**Trypanosoma brucei ZC3H20 – RNA-binding protein ZC3H20**

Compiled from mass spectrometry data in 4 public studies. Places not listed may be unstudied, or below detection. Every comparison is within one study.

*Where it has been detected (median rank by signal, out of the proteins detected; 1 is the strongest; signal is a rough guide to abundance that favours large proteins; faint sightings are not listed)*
  cultured cells | no. 2000 of 3800 (2 studies, 1600 to 2400)
  bloodstream-form parasites (Trypanosoma brucei brucei with Mus musculus) | no. 3000 of 5300 (1 study)

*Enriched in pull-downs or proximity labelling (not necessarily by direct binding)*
  KAP68 pull-down vs wild-type control pull-down, in anti-tag immunoprecipitates from sonicated digitonin-enriched organelles of Trypanosoma brucei procyclic cells: 3-fold (n=4, technical repeats)